GLYMA_01G217700, Thaumatin-like protein in Glycine max

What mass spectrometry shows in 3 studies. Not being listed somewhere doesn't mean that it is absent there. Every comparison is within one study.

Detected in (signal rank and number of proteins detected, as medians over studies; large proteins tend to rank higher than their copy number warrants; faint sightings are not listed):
• radicle | rank 710 of 3100 (1 study)
• root | rank 1400 of 5500 (1 study)
• leaf | rank 4300 of 7200 (1 study)